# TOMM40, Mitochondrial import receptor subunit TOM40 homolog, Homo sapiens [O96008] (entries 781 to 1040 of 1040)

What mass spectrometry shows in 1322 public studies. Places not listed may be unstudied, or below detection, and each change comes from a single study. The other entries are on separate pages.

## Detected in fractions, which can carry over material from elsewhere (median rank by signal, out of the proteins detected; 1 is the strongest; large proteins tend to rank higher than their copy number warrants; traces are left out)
umbilical vein endothelial cells, mitochondria  no. 260 of 2900 (1 study)
HCT116 cells, membranes  no. 300 of 3800 (1 study)
fibroblasts, mitochondria  no. 250 of 2300 (1 study)
NGP cells, plasma membrane  no. 390 of 5500 (1 study)
iPSC-derived cardiac fibroblast matrix, decellularized extracellular matrix  no. 400 of 5700 (1 study)
MCF-12F cells, mitochondria  no. 250 of 2100 (1 study)
fibroblasts, mitochondria-enriched membranes  no. 300 of 3100 (1 study)
DOK cells, migrasomes  no. 270 of 2300 (1 study)
HCT116 cells, nucleus  no. 370 of 4100 (2 studies, 260 to 480)
KG-1a cells, SMA-resistant membranes  no. 300 of 2700 (1 study)
SH-SY5Y cells, extracellular neuromelanin-like granules  no. 250 of 1900 (1 study)
K562 cells, SMA-resistant membranes  no. 160 of 710 (1 study)
HEK293F cells, nucleus  no. 440 of 5100 (1 study)
metastatic melanoma tissue, extracellular vesicles  no. 480 of 6000 (1 study)
SH-SY5Y cells, plasma membrane  no. 440 of 4600 (1 study)
IMR-90 cells, insoluble fraction  no. 550 of 7300 (1 study)
U2OS cells, nucleus  no. 260 of 1600 (1 study)
dermal fibroblasts, extracellular matrix  no. 250 of 1400 (1 study)
16HBE14o- cells, microvesicles  no. 420 of 3800 (1 study)
MOLM-13 cells, mitochondria  no. 320 of 2100 (1 study)
A549 cells, nucleus  no. 290 of 1500 (1 study)
umbilical vein endothelial cells, mitochondria (Homo sapiens with Acinetobacter baumannii)  no. 390 of 2600 (1 study)
A549 cells, late endosomes (Homo sapiens with Influenza A virus)  no. 660 of 7200 (1 study)
angular gyrus, Sarkosyl-soluble fraction  no. 500 of 4000 (1 study)
rhabdomyosarcoma cells, membranes  no. 530 of 4500 (1 study)
lung, insoluble fraction  no. 300 of 1400 (1 study)
HEK293T cells, lysosomes  no. 430 of 2700 (1 study)
skin, amyloid fibril extract  no. 360 of 1900 (1 study)
Jurkat cells, nucleus  no. 360 of 1900 (1 study)
MIA PaCa-2 cells, membranes  no. 420 of 2300 (1 study)
Jurkat cells, SMA-resistant membranes  no. 350 of 1500 (1 study)
NLF cells, plasma membrane  no. 610 of 4300 (1 study)
NB-EBC1 cells, plasma membrane  no. 660 of 5000 (1 study)
HEK293T cells, gel filtration complex fractions  no. 370 of 1500 (1 study)
T128 cells, cell surface  no. 490 of 2800 (1 study)
LAPC-4 cells, extracellular vesicles  no. 710 of 5600 (1 study)
MDA-MB-231 cells, mitochondria  no. 440 of 2100 (1 study)
A549 cells, early endosomes (Homo sapiens with Influenza A virus)  no. 870 of 7400 (1 study)
MCF7 cells, membrane and organelle fraction  no. 440 of 1800 (1 study)
AMO-1 cells, cell surface  no. 610 of 3300 (2 studies, 460 to 760)
HEK293T cells, FUS droplets  no. 520 of 2400 (1 study)
fibroblasts, organelles  no. 870 of 6700 (1 study)
K562 cells, lysosomes  no. 660 of 3700 (1 study)
kidney organoids, extracellular matrix  no. 660 of 3500 (1 study)
BEAS-2B cells, cytoplasm  no. 680 of 3800 (1 study)
fibroblasts, organelles (Homo sapiens with Murine respirovirus)  no. 910 of 6700 (1 study)
pancreatic cancer cell lines, nucleus  no. 600 of 2800 (1 study)
NCI-H358 cells in decellularized lung scaffold, extracellular matrix extract (Homo sapiens with Rattus norvegicus)  no. 620 of 3000 (1 study)
apoptotic bodies, extracellular vesicles  no. 550 of 2200 (1 study)
iPSC-derived cortical neurons, insoluble fraction  no. 660 of 3200 (1 study)
trophectoderm stem cells, nanovesicles  no. 530 of 2100 (1 study)
kidney organoids, cellular fraction  no. 750 of 4100 (1 study)
HL-60 cells, nucleus  no. 520 of 1900 (1 study)
myeloma plasma cells, cell surface  no. 560 of 2000 (1 study)
engineered vascular tissue, ECM-enriched extract (guanidine)  no. 1100 of 7800 (1 study)
virions (Human betaherpesvirus 5 with Homo sapiens)  no. 670 of 2800 (1 study)
KBM-7 cells, chromatin  no. 750 of 3200 (1 study)
MM.1S cells, cell surface  no. 730 of 2900 (1 study)
foreskin fibroblasts, nucleus  no. 900 of 4500 (1 study)
HEK293 cells, chromatin  no. 950 of 4500 (1 study)
U2OS cells, chromatin  no. 950 of 4400 (2 studies, 270 to 1600)
IMR-90 cells, soluble fraction  no. 1200 of 7100 (1 study)
HEK293 cells, soluble fraction  no. 970 of 4300 (1 study)
myoblasts, membranes  no. 820 of 3000 (1 study)
Huh7 cells, cytoplasm  no. 1100 of 5700 (1 study)
engineered vascular tissue, soluble extract  no. 1400 of 8100 (1 study)
retina, RIPA buffer extract  no. 1000 of 4600 (1 study)
N/TERT keratinocytes, cell surface  no. 840 of 2800 (1 study)
K562 cells, NP-40-soluble fraction  no. 1200 of 5400 (1 study)
16HBE14o- cells, microvesicles (Homo sapiens with Mycobacteroides abscessus)  no. 1100 of 4500 (1 study)
PC-3 cells, membranes  no. 1200 of 4600 (1 study)
plasma cells, cell surface  no. 1100 of 3500 (1 study)
fibroblasts, nucleus  no. 1500 of 6600 (1 study)
spinal cord, synaptoneurosomes  no. 1300 of 5500 (1 study)
fibroblasts, nucleus (Homo sapiens with Murine respirovirus)  no. 1500 of 6600 (1 study)
NBL-S cells, plasma membrane  no. 1400 of 4800 (1 study)
angular gyrus, sarkosyl-insoluble fraction  no. 2200 of 7500 (1 study)

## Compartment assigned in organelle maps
mitochondrion  U2OS cells, NCI-H1568 cells, NCI-H1975 cells, NCI-H2009 cells, NCI-H727 cells, Flp-In 293 cells, MRC-5 cells, fibroblasts, liver, HEK293 cells, SGBS adipocytes, THP-1 cells, iNeurons, iPSC-CMs, CFBE41o- cells, A549 cells

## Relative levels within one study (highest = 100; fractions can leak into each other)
induced pluripotent stem cells 100, embryoid bodies 77, foreskin fibroblasts 46
HT-29 cells 100, induced pluripotent stem cells 60, RKO cells 51
EBV B lymphoblastoid cells cell surface 100, RS4;11 cells cell surface 92, BV-173 cells cell surface 61, SUP-B15 cells cell surface 49, down to SEM cells cell surface 22
HL-60 cells 100, KG-1a cells 55, Kasumi-1 cells 51, PLB-985 cells 50, down to SKM-1 cells 19
KYSE-270 cells 100, SU.86.86 cells 75, TT cells 49, COR-L24 cells 35
fractions of trophectoderm stem cells: nanovesicles 100, whole 47, extracellular vesicles 23
HuH-1 cells 100, PLC/PRF/5 cells 94, HepG2 cells 86, Hep3B cells 83, down to SNU-387 cells 44
Panc 10.05 cells 100, SW1990 cells 65, AsPC-1 cells 65, HPAC cells 57, down to MIA PaCa-2 cells 39
HuH-1 cells 100, PLC/PRF/5 cells 94, HepG2 cells 86, Hep3B cells 83, down to PH5CH-LTm cells 40
KURAMOCHI cells 100, IGROV1 cells 67, A2780 cells 65, SK-OV-3 cells 56, down to NIH:OVCAR-3 cells 37
MCF10A cells 100, MDA-MB-231 cells 46, BT-549 cells 45
fractions of HEK293T cells: whole 100, SEC61b-positive ER membrane vesicles 69, microsomes 51
fractions of MDA-MB-231 cells: motile vesicles 100, blebbisomes 72, large extracellular vesicles 37, small extracellular vesicles 1

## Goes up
EBV infection (2 days) vs uninfected, in primary B cells isolated from human peripheral blood and cultured: 1.3-fold (n=3)
EBV infection (4 days) vs uninfected, in primary B cells isolated from human peripheral blood and cultured: 1.6-fold (n=3)
EBV infection (7 days) vs uninfected, in primary B cells isolated from human peripheral blood and cultured: 1.5-fold (n=3)
EBV infection (14 days) vs uninfected, in primary B cells isolated from human peripheral blood and cultured: 1.6-fold (n=3)
EBV infection (28 days) vs uninfected, in primary B cells isolated from human peripheral blood and cultured: 1.6-fold (n=3)
adipogenic differentiation (14 days) vs undifferentiated, in human bone marrow-derived mesenchymal stromal cells expanded in culture: 2.6-fold (n=5)
paraquat (100 µM, 24 h) vs untreated, in primary human brain microvascular endothelial cells: 2-fold (n=3)
triple-negative breast tumor vs matched adjacent non-tumor tissue, in surgically resected breast tissue from patients with triple-negative breast cancer: 1.9-fold (n=9)
colorectal adenocarcinoma vs matched benign colonic mucosa, in colorectal adenocarcinoma tissue of colorectal cancer patients vs colonic mucosa of colorectal cancer patients: 1.7-fold (n=15)
cysteine vs untreated, in human cultured cells: 1.6-fold (n=3)
rosiglitazone vs solvent control, in adipocytes differentiated in culture from stromal vascular fraction cells of human subcutaneous adipose tissue: 2.3-fold (n=7)
invasive carcinoma vs FOXJ1-negative epithelium, in laser-microdissected epithelial cells from human fallopian tube lesions and high-grade serous carcinoma: 1.9-fold (n=6)
HSV-1 infection 72 h vs 0 h, in human gingival fibroblasts cultured in vitro: 1.5-fold (n=3)
hypoxia (1% O2, 1 week) vs normoxia (21% O2), in human HEK293 wild-type cells: 1.8-fold (n=3)
serum-free substitute vs fetal bovine serum at seeding, 1 week culture, in 3D spheroids of primary human hepatocytes: 1.5-fold (n=4)
HCMV infection (72 h) vs mock, in wild-type cells, in human HFF-1 foreskin fibroblasts: 1.8-fold (n=4)
HCMV infection (72 h) vs mock, in ZAP knockout cells, in human HFF-1 foreskin fibroblasts: 1.6-fold (n=4)
narciclasine (24 h) vs DMSO, in human HMC3 microglial cells: 1.7-fold (n=3)
Torin2 (24 h) vs DMSO, in human HMC3 microglial cells: 1.6-fold (n=3)
MERS-CoV infection (24 h) vs mock, in human Huh7 hepatoma cells: 1.4-fold (n=3)
Ngn2-induced neurons (18 days) vs hiPSCs, in human hiPSC-derived Ngn2-induced neurons vs human hiPSCs: 4.6-fold (n=2)
FAM134A/B/C triple knockout vs wild type, in day-12 induced neurons derived from human H9 embryonic stem cells: 1.4-fold (n=3)
FAM134A/B/C and TEX264 quadruple knockout vs wild type, in day-12 induced neurons derived from human H9 embryonic stem cells: 1.3-fold (n=3)
FAM134A/B/C, TEX264 and CCPG1 quintuple knockout vs wild type, in day-12 induced neurons derived from human H9 embryonic stem cells: 1.5-fold (n=3)
ATG12 knockout vs wild type, in day-12 induced neurons derived from human H9 embryonic stem cells: 1.4-fold (n=3)
Torin vs untreated, in quintuple ER-phagy receptor knockout, in day-12 induced neurons derived from human H9 embryonic stem cells: 1.4-fold (n=3)
iPSC 201B7 vs parental dermal fibroblasts, in human induced pluripotent stem cells 201B7 vs human dermal fibroblasts HDF1388 in culture: 2-fold (n=3)
day 5 vs day 3 of doxycycline-induced NGN3 differentiation, in human NGN3-inducible iPSC-derived neurons (NGN3m line) differentiated in culture: 1.7-fold (n=3)
day 4 of differentiation vs day 0 iPSCs, in human Ff-I01 iPSCs differentiated into hepatocyte-like cells in 2D culture: 2.1-fold (n=2)
day 7 of differentiation vs day 0 iPSCs, in human Ff-I01 iPSCs differentiated into hepatocyte-like cells in 2D culture: 2-fold (n=3)
day 9 of differentiation vs day 0 iPSCs, in human Ff-I01 iPSCs differentiated into hepatocyte-like cells in 2D culture: 1.6-fold (n=3)
day 11 of differentiation vs day 0 iPSCs, in human Ff-I01 iPSCs differentiated into hepatocyte-like cells in 2D culture: 1.6-fold (n=3); this study has 3 more such comparisons
activation for 6 h vs unstimulated, in human Jurkat T cells: 1.8-fold (n=3)
activation for 18 h vs unstimulated, in human Jurkat T cells: 2-fold (n=3)
hepatocellular carcinoma tumor vs matched adjacent non-tumor tissue, in liver tissue of hepatocellular carcinoma patients: 1.9-fold (n=8)
hepatocellular carcinoma tumor vs adjacent non-tumorous liver, in immune cell-depleted cell pellets (tumor, hepatocyte and stromal cells) from liver tissue of patients with hepatocellular carcinoma: 2.1-fold (n=29)
compound T (48 h) vs DMSO, in human LNCaP cells: 2.1-fold (n=3)
interleukin-4 (M2a polarisation) vs M-CSF-only control, in surface proteins of human monocyte-derived macrophages differentiated in culture from CD14+ blood monocytes: 1.9-fold (n=2)
M1 polarization (LPS + IFN-gamma) vs M2 polarization (IL-4 + IL-13), in in vitro polarized macrophages derived from blood monocytes of healthy donors: 1.8-fold (n=3)
PRLX-93936 (500 nM, 10 h) vs DMSO, in human PANC-1 pancreatic cancer cells: 1.5-fold (n=3)
acinar cell carcinoma vs normal, in formalin-fixed paraffin-embedded pancreas tissue from people: 1.6-fold (n=9)
pancreatoblastoma vs normal, in formalin-fixed paraffin-embedded pancreas tissue from people: 1.5-fold (n=9)
pancreatic ductal adenocarcinoma vs normal, in formalin-fixed paraffin-embedded pancreas tissue from people: 1.6-fold (n=9)
500 nM brequinar (7 days) vs DMSO, in human PaTu-8902 pancreatic cancer cells: 1.3-fold (n=3)
5 uM brequinar (7 days) vs DMSO, in human PaTu-8902 pancreatic cancer cells: 1.3-fold (n=3)
compound T (48 h) vs DMSO, in human PC3 cells: 1.8-fold (n=3)
signet ring carcinoma cells vs non-cancerous epithelial cells, in laser-microdissected cells from formalin-fixed prostate tissue of a patient with signet ring cell carcinoma: 2.1-fold (n=3)
FLCN knockout vs FLCN wild-type, in human RPTEC/TERT1 renal proximal tubular epithelial cells: 1.5-fold (n=3)
salivary duct carcinoma vs non-tumoral tissue, in FFPE salivary gland tissue from patients: 4.7-fold (n=3)
10 µM TBBPA vs DMSO (8 days), in in vitro differentiated human SGBS adipocytes: 1.6-fold (n=4)
retinoic acid in 10% FBS for 6 days vs undifferentiated, in human SH-SY5Y neuroblastoma cells: 1.6-fold (n=3)
2 days after wounding vs 1 day after wounding, in full-thickness skin biopsies from leg wounds of healthy older adults: 1.9-fold (n=14)
7 days after wounding vs 1 day after wounding, in full-thickness skin biopsies from leg wounds of healthy older adults: 1.4-fold (n=14)
FB23-2 (8 µM, 24 h) vs DMSO, in patient-derived SU-DIPGXIII diffuse midline glioma cells: 2-fold (n=3)
oxaliplatin vs untreated, both with OGT knockdown, in human SW620 colorectal cancer cells: 2.5-fold (n=3)
chronic vs acute stimulation at day 6, in in vitro stimulated primary human T cells: 1.7-fold (n=3)
chronic vs acute stimulation at day 8, in in vitro stimulated primary human T cells: 2.1-fold (n=3)
Semliki Forest virus infection vs mock, in human THP-1 cells: 1.6-fold (n=4)
MVA infection (12 h) vs mock-infected (12 h), in PMA-differentiated human THP-1 macrophages: 1.5-fold (n=2)
MVA infection with cytosine arabinoside (12 h) vs mock-infected (12 h), in PMA-differentiated human THP-1 macrophages: 1.4-fold (n=2)
PMA-differentiated M0 macrophages vs undifferentiated THP-1 monocytes, in PMA-differentiated human THP-1 macrophages vs human THP-1 cells: 2.5-fold (n=3)

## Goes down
ulcerative colitis affected area vs control, in ascending colon biopsies from pediatric patients: 1.7-fold (n=30)
BT-549 triple-negative breast cancer cells vs non-tumorigenic MCF-10A cells, in human BT-549 breast cancer cells vs human MCF-10A breast epithelial cells: 2.2-fold (n=9)
hESC-macrophage engraftment vs no macrophages, day 3, in engineered cardiac microtissues from human embryonic stem cell-derived cardiomyocytes and fibroblasts: 1.5-fold (n=7)
hESC-macrophage engraftment vs no macrophages, day 14, in engineered cardiac microtissues from human embryonic stem cell-derived cardiomyocytes and fibroblasts: 1.6-fold (n=9)
day 43 vs day 0 of differentiation, in human cerebral organoids derived from stem cells: 1.3-fold (n=4)
day 70 vs day 0 of differentiation, in human cerebral organoids derived from stem cells: 1.4-fold (n=4)
day 120 vs day 0 of differentiation, in human cerebral organoids derived from stem cells: 1.5-fold (n=4)
embryoid body differentiation vs undifferentiated stem cells, in embryoid bodies differentiated from human HS980 embryonic stem cells vs human HS980 embryonic stem cells: 1.5-fold (n=3)
HNF4A DNA-binding domain deletion vs wild type, at day 16, in immature hepatocytes (day 16 of differentiation) derived from human embryonic stem cells: 3.4-fold (n=4)
25 µM mitragynine (24 h) vs DMSO vehicle, in human HT-29 colorectal adenocarcinoma cells: 3.7-fold (n=5)
50 µM mitragynine (24 h) vs DMSO vehicle, in human HT-29 colorectal adenocarcinoma cells: 2.5-fold (n=5)
day 4 vs day 0 of neuronal differentiation, in H9 human embryonic stem cells differentiating into induced neurons by NGN2 induction: 1.3-fold (n=2)
day 6 vs day 0 of neuronal differentiation, in H9 human embryonic stem cells differentiating into induced neurons by NGN2 induction: 1.5-fold (n=2)
day 8 vs day 0 of neuronal differentiation, in H9 human embryonic stem cells differentiating into induced neurons by NGN2 induction: 1.4-fold (n=2)
day 12 vs day 0 of neuronal differentiation, in H9 human embryonic stem cells differentiating into induced neurons by NGN2 induction: 1.4-fold (n=2)
pro-fibrotic conditions (no bFGF, higher seeding density) vs control (bFGF), in decellularized extracellular matrix deposited by iPSC-derived cardiac fibroblasts: 2.9-fold (n=3)
iPSC-derived endothelial cells (day 21) vs undifferentiated iPSCs, in human iPSC-derived endothelial cells vs human induced pluripotent stem cells: 1.8-fold (n=3)
MYLIP knockdown vs non-targeting control, in lysosomes isolated by Lyso-IP from human K562 CRISPRi cells (total lysosomal extract): 1.3-fold (n=3)
day 15 of differentiation vs day 0, wild type, in human LUHMES cells differentiated towards neurons in culture: 2-fold (n=3)
cisplatin-resistant vs cisplatin-sensitive, in human MDA-MB-231 triple-negative breast cancer cells: 1.5-fold (n=3)
MDA-MB-231 triple-negative breast cancer cells vs non-tumorigenic MCF-10A cells, in human MDA-MB-231 breast cancer cells vs human MCF-10A breast epithelial cells: 2.2-fold (n=9)
radioresistant vs parental (radiosensitive), in human MDA-MB-231 triple-negative breast cancer cells: 1.7-fold (n=3)
pomalidomide (24 h) vs DMSO, in human MM.1S multiple myeloma cells: 1.4-fold (n=2)
ONECUT2 induction with doxycycline vs uninduced, in human NCI-H510 small cell lung cancer cells with doxycycline-inducible ONECUT2: 1.5-fold (n=4)
PC3 prostate cancer cells vs benign RWPE-1 cells, both in MEM, in human PC3 prostate cancer cells vs human RWPE-1 benign prostate epithelial cells: 2.2-fold (n=3)
periprosthetic joint infection vs non-infectious arthroplasty failure, in sonicate fluid from arthroplasty components removed at revision surgery from people: 2.9-fold (n=24)
8 days vs 0 min of differentiation, in human pluripotent stem cells differentiating into cerebral organoids: 1.3-fold (n=4)

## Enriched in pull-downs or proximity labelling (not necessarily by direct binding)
ARNTL pull-down vs IgG, enzalutamide-resistant 42D cells, in RIME pull-downs from human 42D enzalutamide-resistant prostate cancer cells: 3.4-fold (n=4)
FLAG-PLIN5 pull-down vs FLAG-β-Gal pull-down, in anti-FLAG pull-downs from human AC16 cardiomyocytes: quantified only in PLIN5 wt IP (n=3)
FLAG-PLIN5(Δ461-463) pull-down vs FLAG-β-Gal pull-down, in anti-FLAG pull-downs from human AC16 cardiomyocytes: quantified only in PLIN5 Δ461-463 IP (n=3)
3xFLAG-AMBRA1 pull-down vs 3xFLAG alone, in anti-FLAG pull-downs from human BT-16 atypical teratoid rhabdoid tumor cells: 2.1-fold (n=5)
GFP-ERCC1 R156W pull-down vs GFP alone, after UV, in anti-GFP pull-downs from human ERCC1-deficient cells expressing GFP constructs: quantified only in R156W UV (n=4)
ADAR1 p150 wild-type bait vs GFP control bait, no interferon, in tagged-bait pull-downs from human Flp-In T-REx 293 cells: quantified only in p150 WT untreated (n=2)
ADAR1 p150 EAA mutant bait vs GFP control bait, no interferon, in tagged-bait pull-downs from human Flp-In T-REx 293 cells: quantified only in p150 EAA untreated (n=3)
ADAR1 p150 EAA mutant bait vs GFP control bait, interferon treated, in tagged-bait pull-downs from human Flp-In T-REx 293 cells: quantified only in p150 EAA IFN (n=3)
TOM20-miniTurbo BioID vs CPT1A-miniTurbo BioID control, in streptavidin pull-downs of biotinylated proteins from human HCT116 cells expressing endogenous miniTurbo fusions: 5.8-fold (n=2)
wild-type Sec61b pull-down vs control pull-down, in Sec61b pull-downs from human HEK293 cells: 6.2-fold (n=2)
wild-type Sec61b pull-down with ER stress-inducing drug vs control pull-down, in Sec61b pull-downs from human HEK293 cells: 5.2-fold (n=2)
AGT-Mi-expressing cells vs untransfected cells, anti-AGT pull-down, in anti-AGT immunoprecipitates from human HEK293 cells: 2.9-fold (n=3)
FLAG-SFXN4 pull-down vs control pull-down, in anti-FLAG pull-downs from human HEK293 cells: 15-fold (n=3)
ATP5MG-tFT pull-down vs ILE-Deg-tFT pull-down, in GFP-Trap pull-downs from human HEK293 Flp-In T-REx cells: 18-fold (n=4)
ATP5MG-tFT pull-down vs pull-down from cells without fusion protein, in GFP-Trap pull-downs from human HEK293 Flp-In T-REx cells: 23-fold (n=4)
GTPBP8-BirA* vs mitochondrial targeting sequence-BirA* control, in streptavidin pull-downs of biotinylated proteins from mitochondria of human HEK293 Flp-In T-REx cells expressing BirA* fusions: 5-fold (n=3)
GTPBP8 S124A-BirA* vs mitochondrial targeting sequence-BirA* control, in streptavidin pull-downs of biotinylated proteins from mitochondria of human HEK293 Flp-In T-REx cells expressing BirA* fusions: 4.3-fold (n=3)
APEX2-ULK1 vs APEX2 alone, both with non-targeting siRNA, in APEX2 proximity-labelling streptavidin pull-downs from human HEK293 Flp-In T-REx cells: 4.8-fold (n=3)
APEX2-ULK1 vs APEX2 alone, both with FIP200 siRNA, in APEX2 proximity-labelling streptavidin pull-downs from human HEK293 Flp-In T-REx cells: 3-fold (n=3)
RAB5C-SAMM50 split-TurboID vs SAMM50 C-terminal half alone, steady state, in streptavidin pull-downs of biotinylated proteins from human HEK293 cells expressing split-TurboID constructs: quantified only in RAB5C-SAMM50 split (n=3)
FLAG-TOM20 pull-down vs control pull-down, in anti-FLAG pull-downs of mitochondria from human HEK293 Flp-In T-REx cells: 19-fold (n=4)
ARL6IP1 homodimer (V1-ARL6IP1/V2-ARL6IP1) pull-down vs Venus control, in GFP-Trap pull-downs from human HEK293T cells transiently expressing split-Venus constructs: 4.3-fold (n=3)
ARL6IP1-FAM134B heterodimer (V1-ARL6IP1/V2-FAM134B) pull-down vs Venus control, in GFP-Trap pull-downs from human HEK293T cells transiently expressing split-Venus constructs: 3.2-fold (n=3)
TOMM22-FLAG pull-down vs empty vector control, in anti-FLAG pull-downs from mitochondria of human HEK293T cells: 320-fold (n=3)
TOMM22-FLAG pull-down vs empty vector pull-down, in anti-FLAG pull-downs from mitochondria of human HEK293T cells: 110-fold (n=4)
TOMM22-FLAG pull-down vs empty vector pull-down, both after tBu-PhoX crosslinking, in anti-FLAG pull-downs from mitochondria of human HEK293T cells: 64-fold (n=5)
AFG3L2-His pull-down vs cells without His-tagged bait, in anti-His pull-downs from human HEK293T Flp-In T-REx cells after DSP cross-linking and digitonin lysis: 4.4-fold (n=4)
AFG3L2 E408Q-His pull-down vs cells without His-tagged bait, in anti-His pull-downs from human HEK293T Flp-In T-REx cells after DSP cross-linking and digitonin lysis: 3.2-fold (n=4)
PRICKLE2 miniTurboID vs miniTurboID alone, in streptavidin pull-downs of biotinylated proteins from human HEK293 T-REx cells expressing miniTurboID-V5: 3.5-fold (n=5)
PRICKLE3 miniTurboID vs miniTurboID alone, in streptavidin pull-downs of biotinylated proteins from human HEK293 T-REx cells expressing miniTurboID-V5: 3.2-fold (n=5)
WEL028 (1 µM, 48 h) probe pull-down vs DMSO vehicle, FES S700C knock-in, in WEL028 probe streptavidin pull-downs from human HL-60 cells differentiated towards macrophages with PMA (16 nM, 48 h): quantified only in S700C WEL028 (n=3)
ATG7(2) pull-down vs empty vector pull-down, in anti-FLAG pull-downs from human Huh7 cells: 2.1-fold (n=3)
HA-ApoE pull-down vs untagged control, in anti-HA pull-downs from human Huh-7.5 hepatoma cells transfected with HCV Jc1 RNA: 56-fold (n=3)
ARNTL pull-down vs IgG, cells in FBS, in RIME pull-downs from human LNCaP prostate cancer cells: 2.1-fold (n=4)
Flag-UBL3 pull-down vs Flag empty vector, in anti-FLAG pull-downs from human MDA-MB-231 cells: 27-fold (n=3)
Flag-UBL3 pull-down vs Flag-UBL3 C113/114A mutant pull-down, in anti-FLAG pull-downs from human MDA-MB-231 cells: 18-fold (n=3)
NDP52 IP vs control IP, both irradiated, in human Group 3 medulloblastoma cells: 3.4-fold (n=3)
STAT1-TurboID vs TurboID-GFP, no IFN-α2, in streptavidin pull-downs of biotinylated proteins from human MRC-5/hTERT lung fibroblasts expressing TurboID fusions: quantified only in STAT1 0 min (n=3)
STAT1-TurboID vs TurboID-GFP, both with IFN-α2 for 20 min, in streptavidin pull-downs of biotinylated proteins from human MRC-5/hTERT lung fibroblasts expressing TurboID fusions: quantified only in STAT1 20 min (n=3)
OB-b3 probe (1 µM) vs null probe (20 µM), in biotin-azide Neutravidin pull-downs of photo-crosslinked probe-labelled proteins from human SJSA-1 cells: quantified only in OB-b3 probe (n=4)
OP-1 probe (10 µM) vs null probe (20 µM), in biotin-azide Neutravidin pull-downs of photo-crosslinked probe-labelled proteins from human SJSA-1 cells: quantified only in OP-1 probe (n=4)
PP-2 probe (5 µM) vs null probe (20 µM), in biotin-azide Neutravidin pull-downs of photo-crosslinked probe-labelled proteins from human SJSA-1 cells: quantified only in PP-2 probe (n=4)
probe PP-2 vs parent compound without probe, in biotin-neutravidin enrichments of photo-crosslinked, clicked proteins from human SJSA-1 osteosarcoma cells: quantified only in probe (n=4)
GFP-FAM134B pull-down vs GFP alone, in anti-GFP pull-downs from human U2OS cells: quantified only in FAM134B DMSO (n=3)
APEX2-ULK1 wild type vs APEX2 alone, both tethered to mitochondria, in APEX2 proximity-labelling streptavidin pull-downs from human U2OS Flp-In T-REx cells expressing mitochondria-anchored FRB-FIS1: 4.2-fold (n=3)
APEX2-ULK1-K46I vs APEX2 alone, both tethered to mitochondria, in APEX2 proximity-labelling streptavidin pull-downs from human U2OS Flp-In T-REx cells expressing mitochondria-anchored FRB-FIS1: 7.8-fold (n=3)
MX2-TurboID fusion vs TurboID released from MX2 (T2A control), no interferon, in streptavidin pull-downs of biotinylated proteins from human U87-MG cells expressing doxycycline-induced MX2 constructs with TurboID: 2.9-fold (n=4)
MX2-TurboID fusion vs TurboID released from MX2 (T2A control), both infected with HSV-1, in streptavidin pull-downs of biotinylated proteins from human U87-MG cells expressing doxycycline-induced MX2 constructs with TurboID: 2.3-fold (n=4)

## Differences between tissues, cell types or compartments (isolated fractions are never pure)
embryonal carcinoma cells vs foreskin fibroblasts, in Homo sapiens: 1.6-fold higher (n=3)
late vs early endosomes, infected without amphotericin B, in Homo sapiens A549 cells: 1.6-fold higher (n=3)
density fraction 4 (endo-lysosomal-enriched EVs) vs fraction 1 (plasma membrane-enriched EVs), in extracellular vesicles isolated by density gradient from postmortem brain tissue of individuals with Alzheimer's disease: 1.9-fold higher (n=8)
density fraction 7 (mitochondria-enriched EVs) vs fraction 4 (endo-lysosomal-enriched EVs), in extracellular vesicles isolated by density gradient from postmortem brain tissue of individuals with Alzheimer's disease: 7.2-fold higher (n=8)
density fraction 8 vs fraction 1, in extracellular vesicles isolated by density gradient from postmortem brain tissue of individuals with Alzheimer's disease: 22-fold higher (n=5)
membrane/organelle fraction vs cytosol, resting cells, in Homo sapiens CD4+ T cells: 5.4-fold higher (n=3)
nucleus vs cytoplasm in mock-infected cells, in Homo sapiens cultured cells: 3.5-fold higher (n=4)
embryonic stem cells vs foreskin fibroblasts, in Homo sapiens: 1.6-fold higher (n=3)
fibroblasts vs embryonic stem cells, in Homo sapiens: 1.6-fold lower (n=3)
fibroblasts vs iPSCs, in Homo sapiens: 2.1-fold lower (n=3)
foreskin fibroblasts vs H9 embryonic stem cells, in Homo sapiens: 1.4-fold lower (n=3)
foreskin fibroblasts vs HS980 embryonic stem cells, in Homo sapiens: 1.6-fold lower (n=3)
nuclear vs cytoplasmic fraction, mock-infected, in Homo sapiens foreskin fibroblasts: 4.1-fold higher (n=3)
nuclear fraction vs cytoplasmic fraction, in Homo sapiens HEK293F cells: 11-fold higher (n=4)
microsomes vs cell lysate, in human HEK293T cells expressing cleavable epitope-tagged REEP5: 1.8-fold lower (n=3)
microsomes vs cell lysate, in human HEK293T cells expressing cleavable epitope-tagged SEC61b: 1.9-fold lower (n=3)
HepG2 cells vs PH5CH hepatocytes, in Homo sapiens: 1.8-fold higher (n=3)
HT-29 cells vs iPSCs, in Homo sapiens: 1.7-fold higher (n=3)
HUVECs vs iPSCs, in Homo sapiens: 2-fold lower (n=3)
neurites vs somata, wild-type ZNF804A, in Homo sapiens iPSC-derived cortical neurons: 1.5-fold lower (n=5)
KURAMOCHI vs OVSAHO cells, in Homo sapiens: 1.7-fold higher (n=6)
KURAMOCHI vs NIHOVCAR3 cells, in Homo sapiens: 2.5-fold higher (n=6)
KURAMOCHI vs CAOV3 cells, in Homo sapiens: 1.9-fold higher (n=6)
MoVes vs small EVs, in extracellular vesicles from human MDA-MB-231 breast cancer cells: 410-fold higher (n=3)
hSYN1::dTomato+ neurons vs SOX2::EGFP+ progenitors at day 90, in Homo sapiens: 1.4-fold higher (n=3)
ductal organoids vs exocrine tissue, in Homo sapiens: 2.5-fold higher (n=2)
small extracellular vesicles vs cell lysate, in human SW480 colorectal cancer cells: quantified only in SW480 lysate (n=3)
small membrane-bound remnants vs cell lysate, in human SW480 colorectal cancer cells: quantified only in SW480 lysate (n=3)
small membrane-bound remnants vs cell lysate, in human SW620 colorectal cancer cells: 3.4-fold lower (n=3)
extracellular vesicles vs whole cell lysate, in Homo sapiens trophectoderm stem cells: 1.9-fold lower (n=6)

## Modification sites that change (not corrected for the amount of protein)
K175 acetylation (O96008): HDAC3 knockout with catalytically inactive HDAC3 vs wild type, in human HAP1 cells: 1.5-fold lower (n=3)
K351 acetylation (O96008): HDAC3 knockout with catalytically inactive HDAC3 vs wild type, in human HAP1 cells: 1.4-fold lower (n=3)
S142 phosphorylation (O96008): 10% serum (10 min) vs untreated, in human cardiac myocytes (HCM) in culture: 3.9-fold higher (n=4)